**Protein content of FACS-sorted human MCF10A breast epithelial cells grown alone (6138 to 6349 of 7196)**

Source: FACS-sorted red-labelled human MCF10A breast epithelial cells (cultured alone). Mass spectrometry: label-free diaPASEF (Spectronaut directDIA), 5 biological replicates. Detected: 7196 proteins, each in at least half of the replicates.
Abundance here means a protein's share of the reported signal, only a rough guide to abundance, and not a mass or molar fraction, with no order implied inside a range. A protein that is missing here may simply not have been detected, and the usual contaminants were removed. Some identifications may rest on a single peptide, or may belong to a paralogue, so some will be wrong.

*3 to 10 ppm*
ABCA12; ABTB3; ADARB1; AGFG2; AHR; AKAP11; ALKBH3; ALKBH4; ANAPC2; AREG; ARSA; ATE1; ATL1; ATP13A2; ATR; BPGM; BTN3A3; C1orf198; CALCOCO2; CCDC28A; CCM2; CCNB2; CCNYL1; CDAN1; CDK4; CELSR1; CENPF; CEP76.
CHCHD7; CIC; CKS1B; CLK2; CMIP; COL4A1; COPE; CRELD1; CTNNAL1; CYP2U1; DAPP1; DCAF5; DHRS3; DOCK11; DPM3; DSN1; DUSP11; EDRF1; EEF1AKMT2; ETNK1; EXTL3; FAM234A; FAM83D; FAM83G; FASTKD3; FBXL4; FBXO11; FZD2.
GAA; GALNT4; GCC2; GDAP1; GDE1; GGACT; GINS4; GRAMD4; HABP4; HEMK2; HMBOX1; HMGA2; HMGXB4; ICE2; IFT56; INPP4B; IPO8; IRF2BPL; IRF9; ITPKB; JPH1; KAT6A; KAT6B; KCTD10; KCTD9; KDM5A; KDM5B; KIAA1143.
KIF16B; KLHL9; L3MBTL3; LDAH; LENG1; LLGL2; LSM14B; LYSMD1; MAPK7; MAPKBP1; MAPT; MAZ; MBNL2; MED12; MED19; MELTF; MGAT4A; MICAL1; MMS22L; MON1B; MTMR14; MTMR3; MTNAP1; MYADM; MYH14; NAXD; NCAPG2; NCBP2AS2.
NCOA6; NCOR2; NEIL2; NKAP; NPRL2; NR1H2; NR2F1/NR2F2; OCLN; P3H2; P3H3; PAPOLG; PARD6B; PARP9; PATZ1; PDP2; PIAS1; PICK1; PIP4P2; PLCD3; PLD1; PLEKHA3; POMGNT1; POMGNT2; POP7; PRKACB; PRMT6; PRPF40B; PSMG4.
RAB2B; RASSF5; RCHY1; RIC8B; RMDN2; RNF169; RNGTT; RSAD1; RUSC1; SACS; SATB2; SDSL; SEPSECS; SERPINE1; SETMAR; SLC12A6; SLC25A29; SLC38A10; SLC6A9; SLC7A11; SNAPC4; SNX29; SNX33; SPAG1; SPATS2; SPECC1; SPG11; SPTLC3.
SSBP3; STARD13; STX3; SYNJ1; TASP1; TBC1D22B; TBCK; TENT2; TEX2; TGFB1; TGOLN2; THAP12; THUMPD2; TIAM1; TIMELESS; TK1; TMCC1; TMEM132A; TMEM164; TMEM208; TMEM222; TMEM263; TNFAIP1; TNFAIP8L3; TRIM5; TUFT1; UBAP1; UGT2A1.
UNC119; UPRT; VEZF1; VTI1A; WDR20; WRAP53; XYLB; ZBTB7A; ZCCHC9; ZFC3H1; ZFYVE26; ZHX3; ZNF24; ZNF451; ZNRD2; ZWILCH.